Title: Mitochondria-enriched fraction of uninduced procyclic Trypanosoma brucei RNAi cells (1 to 245 of 2942)

Procyclic (insect-stage) Trypanosoma brucei cells carried a tetracycline-inducible RNAi construct against Tb927.8.3070, a small inner-membrane protein proposed to be a highly diverged subunit b of the mitochondrial ATP synthase peripheral stalk. This page covers the cells grown without tetracycline, so the target was not silenced. The cells were metabolically labelled with heavy or light arginine and lysine. A crude mitochondria-enriched pellet was then prepared by mild digitonin extraction, which releases the cytosol and leaves organelles and cytoskeletal structures behind.

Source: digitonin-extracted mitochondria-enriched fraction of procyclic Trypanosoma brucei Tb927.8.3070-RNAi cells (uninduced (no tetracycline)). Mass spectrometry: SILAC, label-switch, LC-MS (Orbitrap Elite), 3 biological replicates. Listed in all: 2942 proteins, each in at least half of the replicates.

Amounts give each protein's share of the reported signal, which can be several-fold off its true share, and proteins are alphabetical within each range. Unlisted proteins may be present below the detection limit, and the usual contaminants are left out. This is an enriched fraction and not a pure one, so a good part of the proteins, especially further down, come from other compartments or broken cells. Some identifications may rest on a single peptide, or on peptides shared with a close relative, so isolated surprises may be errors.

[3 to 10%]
* Tb927.1.2330 (beta tubulin)
* Tb927.1.2340 (alpha tubulin)

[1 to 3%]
* Tb927.10.14840 (mitochondrial carrier protein (MCP5a))
* Tb927.10.2110 (elongation factor 1-alpha (TEF1))
* Tb927.10.2560 (mitochondrial malate dehydrogenase (mMDH))
* Tb927.10.3210 (delta-1-pyrroline-5-carboxylate dehydrogenase, putative)
* Tb927.10.5620 (fructose-bisphosphate aldolase, glycosomal (ALD))
* Tb927.10.6510 (chaperonin HSP60, mitochondrial precursor (HSP60))
* Tb927.10.7410 (succinyl-CoA ligase)
* Tb927.11.1450 (2-oxoglutarate dehydrogenase E1 component, putative)
* Tb927.11.6280 (pyruvate phosphate dikinase (PPDK))
* Tb927.11.7510 (glucose-regulated protein 78, putative,luminal binding protein 1 (BiP), putative)
* Tb927.11.9980 (2-oxoglutarate dehydrogenase E1 component, putative)
* Tb927.2.4210 (glycosomal phosphoenolpyruvate carboxykinase (PEPCK))
* Tb927.3.1380 (ATP synthase beta chain, mitochondrial precursor,ATP synthase F1, beta subunit)
* Tb927.6.3800 (heat shock 70 kDa protein, mitochondrial precursor, putative)
* Tb927.9.12630 (glycerol kinase, glycosomal (glk1))
* Tb927.9.5900 (glutamate dehydrogenase (GDH))

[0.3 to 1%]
* Tb11.v5.1035 (heat shock protein 70 (hsp70), putative)
* Tb927.10.10590 (histone H2B, putative)
* Tb927.10.12700 (pyruvate dehydrogenase E1 alpha subunit, putative)
* Tb927.10.14000 (aconitase (ACO))
* Tb927.10.15410 (glycosomal malate dehydrogenase (gMDH))
* Tb927.10.15760 (hypothetical protein, conserved)
* Tb927.10.7570 (dihydrolipoamide acetyltransferase E2 subunit, putative)
* Tb927.10.8940 (hypothetical protein, conserved)
* Tb927.11.1020 (ribokinase, putative)
* Tb927.11.11680 (2-oxoglutarate dehydrogenase E2 component, putative)
* Tb927.11.13050 (calmodulin)
* Tb927.11.16730 (dihydrolipoyl dehydrogenase (GCVL-2))
* Tb927.11.17000 (leucine-rich repeat protein (LRRP), putative)
* Tb927.11.2610 (hypothetical protein, conserved)
* Tb927.11.2650 (heat shock protein 84, putative)
* Tb927.11.3980 (mitochondrial processing peptidase alpha subunit, putative,metallo-peptidase, Clan ME, Family M16)
* Tb927.11.5520 (triosephosphate isomerase (TIM))
* Tb927.2.2520 (voltage-dependent anion-selective channel)
* Tb927.3.1790 (pyruvate dehydrogenase E1 beta subunit, putative)
* Tb927.3.2230 (succinyl-CoA synthetase alpha subunit, putative)
* Tb927.3.3270 (ATP-dependent phosphofructokinase (TbPFK))
* Tb927.3.4330 (73 kDa paraflagellar rod protein,PFR1 (PFR1))
* Tb927.4.1300 (amidinotransferase, putative)
* Tb927.5.1710 (ribonucleoprotein p18, mitochondrial precursor, putative)
* Tb927.5.3400 (calcium-translocating P-type ATPase,calcium pump)
* Tb927.6.2790 (L-threonine 3-dehydrogenase, putative)
* Tb927.6.4300 (glyceraldehyde 3-phosphate dehydrogenase, glycosomal (GAPDH))
* Tb927.7.1340 (10 kDa heat shock protein, putative (HSP10))
* Tb927.7.2940 (histone H2A, putative)
* Tb927.7.3550 (hypothetical protein, conserved)
* Tb927.7.7430 (ATP synthase alpha chain, mitochondrial precursor,ATP synthase F1, alpha subunit)
* Tb927.8.1990 (peroxidoxin (TRYP2))
* Tb927.8.2540 (3-ketoacyl-CoA thiolase, putative)
* Tb927.8.3530 (glycerol-3-phosphate dehydrogenase)
* Tb927.8.5010 (69 kDa paraflagellar rod protein,PFR2 (PFR2))
* Tb927.8.6060 (2-amino-3-ketobutyrate coenzyme A ligase, putative,glycine acetyltransferase, putative)
* Tb927.8.6110 (hypothetical protein, conserved)
* Tb927.8.7980 (vacuolar-type proton translocating pyrophosphatase 1 (TVP1))
* Tb927.9.10770
* Tb927.9.11600 (unspecified product (gim5B))
* Tb927.9.13920 (kinetoplastid membrane protein KMP-11 (KMP-11))

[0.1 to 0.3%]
* ENCR (Putative enoyl-CoA reductase)
* HslU1 (ATP-dependent protease ATPase subunit HslU1)
* Tb10.v4.0052 (microtubule-associated protein 2,chrX additional, unordered contigs)
* Tb11.0845 (dynein light chain LC8, putative (DYNLL1))
* Tb11.1380 (Uncharacterized protein)
* Tb927.1.2550 (histone H3, putative)
* TB927.1.3950 (alanine aminotransferase (ALAT))
* Tb927.1.4100 (cytochrome oxidase subunit IV (COXIV))
* TB927.1.4310 (Flagellar attachment zone protein 1 conserved domain-containing protein)
* Tb927.10.10960 (heat shock protein, putative)
* Tb927.10.12240 (short-chain dehydrogenase, putative)
* Tb927.10.12500 (P-type H -ATPase, putative)
* Tb927.10.12840 (mitochondrial carrier protein (MCP12))
* Tb927.10.12880 (hypothetical protein, conserved)
* Tb927.10.13360 (elongation factor Tu, putative)
* Tb927.10.1390 (hypoxanthine-guanine phosphoribosyltransferase, putative)
* Tb927.10.16120 (inosine-5-monophosphate dehydrogenase,IMP dehydrogenase)
* Tb927.10.180 (ATP synthase F1 subunit gamma protein, putative)
* Tb927.10.2890 (enolase)
* Tb927.10.3510 (hypothetical protein, conserved)
* Tb927.10.4310 (prohibitin 2, putative (PHB2))
* Tb927.10.4570 (elongation factor 2)
* Tb927.10.8030 (hypothetical protein, conserved)
* Tb927.10.8230 (protein disulfide isomerase,bloodstream- specific protein 2 precursor)
* Tb927.10.9570 (paraflagellar rod component, putative (PFC14))
* Tb927.11.10760 (kinesin-like protein, putative)
* Tb927.11.11460 (hypothetical protein, conserved)
* Tb927.11.13180 (hypothetical protein conserved)
* Tb927.11.13280 (mitochondrial RNA binding protein 2 (GBP25))
* Tb927.11.13500
* Tb927.11.14780 (phosphomannose isomerase, putative)
* Tb927.11.16130 (nucleoside diphosphate kinase (NDPK))
* Tb927.11.16480 (enoyl-CoA hydratase/isomerase family protein, putative)
* Tb927.11.2410 (hypothetical protein, conserved)
* Tb927.11.2690 (succinyl-coA:3-ketoacid-coenzyme A transferase, mitochondrial precursor, putative)
* Tb927.11.3250 (dynein heavy chain, putative)
* Tb927.11.5090 (aspartate aminotransferase, mitochondrial)
* Tb927.11.5450 (malic enzyme)
* Tb927.11.600 (hypothetical protein, conserved)
* Tb927.11.6210 (sterol 14-alpha-demethylase (CYP51))
* Tb927.11.7380 (glycerol-3-phosphate dehydrogenase (FAD-dependent), mitochondrial)
* Tb927.11.7780 (hypothetical protein, conserved)
* Tb927.11.900 (isocitrate dehydrogenase, putative (IDH))
* Tb927.11.9860 (hypothetical protein, conserved)
* Tb927.2.1680 (cyclophilin-type peptidyl-prolyl cis-trans isomerase, putative)
* Tb927.2.3030 (ATP-dependent Clp protease subunit, heat shock protein 78 (HSP78), putative)
* Tb927.2.4230 (NUP-1 protein, putative)
* Tb927.2.4590 (branched-chain amino acid aminotransferase, putative)
* Tb927.3.1120 (GTP-binding nuclear protein rtb2, putative (rtb2))
* Tb927.3.3330 (heat shock protein 20, putative)
* Tb927.3.3580 (lipophosphoglycan biosynthetic protein, putative (LPG3))
* Tb927.3.3780 (tryparedoxin)
* Tb927.3.3900 (carnitine O-palmitoyltransferase II, putative (CPT II))
* Tb927.3.930 (dynein heavy chain, putative)
* Tb927.4.2070 (antigenic protein, putative)
* Tb927.4.3950 (cytoskeleton-associated protein CAP5.5, putative,cysteine peptidase, Clan CA, family C2, putative (CAP5.5))
* Tb927.5.1060 (mitochondrial processing peptidase, beta subunit, putative,metallo-peptidase, Clan ME, Family M16)
* Tb927.5.1210 (short-chain dehydrogenase, putative)
* Tb927.5.2080 (guanosine monophosphate reductase, putative)
* Tb927.5.2930 (hypothetical protein, conserved)
* Tb927.5.3810 (orotidine-5-phosphate decarboxylase/orotate phosphoribosyltransferase, putative,OMPDCase-OPRTase, putative)
* Tb927.5.4260 (histone H4, putative)
* Tb927.5.930 (NADH-dependent fumarate reductase (FRDg))
* Tb927.6.2170 (co-chaperone GrpE, putative)
* Tb927.6.2420 (p22 protein precursor)
* Tb927.6.4990 (ATP synthase, epsilon chain, putative)
* Tb927.6.5070 (hypothetical protein, conserved)
* Tb927.7.1300 (protein disulfide isomerase, putative)
* Tb927.7.210 (proline dehydrogenase)
* Tb927.7.2700 (NADH-cytochrome b5 reductase, putative (B5R))
* Tb927.7.3440 (I/6 autoantigen)
* Tb927.8.2030 (hypothetical protein, conserved)
* Tb927.8.2160 (multidrug resistance protein A,p-glycoprotein (PGPA))
* Tb927.8.2630 (kinesin, putative)
* Tb927.8.2740 (mitochondrial RNA binding protein (TbRBP38))
* Tb927.8.3060 (cytosolic leucyl aminopeptidase, putative,metallo-peptidase, Clan MF, Family M17)
* Tb927.8.4810 (prohibitin 1 (PHB1))
* Tb927.8.5120 (cytochrome c)
* Tb927.8.6170 (transketolase, putative (TK))
* Tb927.8.6580 (succinate dehydrogenase flavoprotein, putative)
* Tb927.8.6660 (paraflagellar rod component, putative (PFC1))
* Tb927.8.7530 (3,2-trans-enoyl-CoA isomerase, mitochondrial precursor, putative)
* Tb927.8.890 (small GTP-binding protein Rab1, putative)
* Tb927.9.10310 (mitochondrial carrier protein (MCP11))
* Tb927.9.11540 (hypothetical protein, conserved)
* Tb927.9.15460 (calcium motive p-type ATPase, putative)
* Tb927.9.2470 (nucleolar protein (NOP86))
* Tb927.9.4190 (fatty acyl CoA syntetase 1 (ACS1))
* Tb927.9.4310 (tricarboxylate carrier, putative)
* Tb927.9.8720 (fructose-1,6-bisphosphatase (FBPase))
* Tb927.9.9660 (hypothetical protein, conserved)

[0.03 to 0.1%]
* FAZ1 (Flagellar attachment zone protein 1)
* Tb11.0400 (P27 protein, putative (P27))
* Tb11.v5.0501 (40S ribosomal protein S3A, putative)
* TB927.1.2230 (calpain-like protein fragment, putative)
* TB927.1.3310 (Uncharacterized protein)
* Tb927.10.10140 (paraflagellar rod component, putative (PFC19))
* Tb927.10.11300 (paraflagellar rod component, putative (PFC16))
* Tb927.10.11390 (60S ribosomal protein L6, putative)
* Tb927.10.13430 (citrate synthase, putative)
* Tb927.10.1400 (hypoxanthine-guanine phosphoribosyltransferase (HGPRT))
* Tb927.10.14550 (ATP-dependent DEAD/H RNA helicase, putative)
* Tb927.10.2530 (adenylate kinase, putative)
* Tb927.10.3260 (Long-chain-fatty-acid--CoA ligase 5 (EC 6.2.1.3) (Long-chain acyl-CoA synthetase 5) (LACS 5), putative)
* Tb927.10.3990
* Tb927.10.4000 (methylglutaconyl-CoA hydratase, mitochondrial precursor, putative)
* Tb927.10.4280 (hypothetical protein, conserved)
* Tb927.10.5340 (40S ribosomal protein S18, putative (RPS18))
* Tb927.10.6060 (universal minicircle sequence binding protein (UMSBP), putative,DNA-binding protein HEXBP, putative,zinc finger protein)
* Tb927.10.6190 (aldehyde dehydrogenase, putative (ALDH))
* Tb927.10.6950 (sterol 24-c-methyltransferase, putative)
* Tb927.10.720 (hypothetical protein, conserved)
* Tb927.10.7700 (ABC transporter, putative)
* Tb927.10.9080 (pteridine transporter, putative)
* Tb927.10.9440 (NADH dehydrogenase (54 NDH2))
* Tb927.10.9820 (mitochondrial intermediate peptidase, putative,metallo-peptidase, Clan MA(E) Family M3)
* Tb927.11.10240 (hslVU complex proteolytic subunit, putative,hslVU complex proteolytic subunit, threonine peptidase, Clan T(1), family T1B)
* Tb927.11.10910 (40S ribosomal protein SA, putative)
* Tb927.11.11370 (receptor for activated C kinase 1 (RACK1))
* Tb927.11.11520 (glycosomal membrane protein (PEX11))
* Tb927.11.1430 (hypothetical protein, conserved)
* Tb927.11.14730 (metalloprotease, putative,cell division protein FtsH homologue, putative)
* Tb927.11.15040 (chaperonin HSP60, mitochondrial precursor, putative,heat shock protein 60 (Cpn60))
* Tb927.11.15550 (NADH-cytochrome b5 reductase, putative (B5R))
* Tb927.11.16200 (microtubule-associated protein,corset-associated protein 17 (CAP17))
* Tb927.11.1710 (mitochondrial RNA binding protein 1,gBP21, MRP1 (GBP21))
* Tb927.11.190 (elongation factor, putative)
* Tb927.11.2060 (60S acidic ribosomal subunit protein, putative)
* Tb927.11.2470 (aminopeptidase, putative,metallo-peptidase, Clan MF, Family M17)
* Tb927.11.2670 (Nucleoporin (TbNup59))
* Tb927.11.5050 (fumarate hydratase, class I (FHm))
* Tb927.11.5180 (hypothetical protein, conserved)
* Tb927.11.7900 (mitochondrial RNA binding protein,RBP16,RNA- binding protein of 16 kDa (RBP16))
* Tb927.11.9590 (S-adenosylhomocysteine hydrolase, putative)
* Tb927.2.3800 (guide RNA associated protein, GAP1,MRB1-associated protein)
* Tb927.3.1010 (hypothetical protein, conserved)
* Tb927.3.3460 (hypothetical protein, conserved)
* Tb927.3.4760 (dynamin, putative,vacuolar sortin protein 1, putative)
* Tb927.3.5050 (60S ribosomal protein L4)
* Tb927.3.5090 (tryparedoxin, putative)
* Tb927.3.860 (acyl carrier protein,acyl carrier protein, mitochondrial precursor, putative (ACP))
* Tb927.4.2080 (C2 domain containing protein (CC2D))
* Tb927.4.2450 (thioredoxin, putative)
* Tb927.4.3590 (translation elongation factor 1-beta, putative)
* Tb927.4.4070 (mevalonate kinase, putative)
* Tb927.4.4990 (ubiquinol-cytochrome c reductase, putative)
* Tb927.4.600 (hypothetical protein, conserved)
* Tb927.5.1110 (60S ribosomal protein L2, putative,60S ribosomal protein L8, putative)
* Tb927.5.1810 (lysosomal/endosomal membrane protein p67 (p67))
* Tb927.5.2560 (hypothetical protein, conserved)
* Tb927.5.295b (retrotransposon hotspot (RHS) protein 1)
* Tb927.5.3350 (iron superoxide dismutase, putative)
* Tb927.5.4330 (dihydrolipoamide branched chain transacylase, putative)
* Tb927.6.1500 (alkyl-dihydroxyacetone phosphate synthase (DHAP))
* Tb927.6.1520 (aquaporin 3, putative (AQP1))
* Tb927.6.2230 (RGG protein)
* Tb927.6.4090 (chaperonin HSP60, mitochondrial precursor, putative (HSP60))
* Tb927.6.4210 (aldehyde dehydrogenase, putative (ALDH))
* Tb927.6.4540 (3-hydroxy-3-methylglutaryl-CoA reductase, putative)
* Tb927.7.1790 (Adenine phosphoribosyltransferase, putative)
* Tb927.7.190 (thimet oligopeptidase A, putative,metallo- peptidase, Clan MA(E) Family M3, putative (OPA))
* Tb927.7.1910 (pyridoxal phosphate containing glycine decarboxylase, putative (GCVP))
* Tb927.7.2570 (guide RNA associated protein, GAP2)
* Tb927.7.3330 (hypothetical protein, conserved)
* Tb927.7.3500 (glutathione-S-transferase/glutaredoxin, putative)
* Tb927.7.5940 (Protein Associated with Differentiation (TbPAD2))
* Tb927.7.710 (heat shock 70 kDa protein, putative (HSP70))
* Tb927.8.1420 (acyl-CoA dehydrogenase, mitochondrial precursor, putative)
* Tb927.8.1550 (paraflagellar rod component, putative (PFC3))
* Tb927.8.1860 (pitrilysin-like metalloprotease,metallo-peptidase, Clan ME, Family M16C)
* Tb927.8.1870 (Golgi/lysosome glycoprotein 1 (tGLP1))
* Tb927.8.4780 (hypothetical protein, conserved)
* Tb927.8.5640 (hypothetical protein, conserved)
* Tb927.8.6390 (lysophospholipase, putative,alpha/beta hydrolase, putative (TbLysoPLA))
* Tb927.9.10560 (hypothetical protein, conserved)
* Tb927.9.12730 (chaperone protein DNAj, putative)
* Tb927.9.1380 (hypothetical protein, conserved)
* Tb927.9.14160 (rieske iron-sulfur protein, mitochondrial precursor (RISP))
* Tb927.9.2900 (hypothetical protein, conserved)
* Tb927.9.3170 (cytochrome oxidase subunit V (COXV))
* Tb927.9.4520 (mitochondrial processing peptide beta subunit, putative,metallo-peptidase, Clan ME, Family M16)
* Tb927.9.4680 (ATP-dependent DEAD box helicase, putative)
* Tb927.9.5840 (unspecified product (TRYP1))
* Tb927.9.6310 (ABC transporter, putative)
* Tb927.9.8410 (chaperone protein DNAj, putative)
* Tb927.9.9840 (lipoic acid containing carrier protein, putative (GCVH))

Alpha and beta tubulin rank highest, and paraflagellar rod proteins PFR1 and PFR2 are also prominent, because the subpellicular microtubule corset and the flagellum stay in a digitonin pellet. Glycosomal enzymes such as glycerol kinase, aldolase, GAPDH and PEPCK also show that this is a crude fraction rather than pure mitochondria. Much of the top is nonetheless mitochondrial and matches procyclic metabolism: the chaperones HSP60 and mitochondrial HSP70, ATP synthase beta, 2-oxoglutarate dehydrogenase, succinyl-CoA ligase, glutamate dehydrogenase and the proline-catabolic enzyme delta-1-pyrroline-5-carboxylate dehydrogenase.